RFC4, Replication factor C subunit 4, Arabidopsis thaliana

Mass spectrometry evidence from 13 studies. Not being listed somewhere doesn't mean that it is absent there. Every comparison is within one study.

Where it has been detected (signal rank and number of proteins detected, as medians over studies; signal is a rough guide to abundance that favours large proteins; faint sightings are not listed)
* mature pollen | no. 1800 of 3700 (1 study)
* leaf | no. 1900 of 4300 (1 study)
* seed | no. 2600 of 7800 (1 study)
* cultured cells | no. 2200 of 5100 (2 studies, 2100 to 2200)
* cell suspension culture | no. 2400 of 4800 (1 study)
* seedling | no. 3600 of 6000 (6 studies, 2200 to 4300)

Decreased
* Arabidopsis thaliana Col-0 plants | nitrogen starvation vs control with nitrogen | 2.1x (n=4)
* Arabidopsis thaliana plants | nitrogen starvation vs control with nitrogen, in atg5 knockout | 3.9x (n=4)
* Arabidopsis thaliana plants | nitrogen starvation vs control with nitrogen, in atg7 knockout | 2x (n=4)
* Arabidopsis thaliana plants | nitrogen starvation vs control with nitrogen, in atg8 nine-gene mutant | 2.2x (n=4)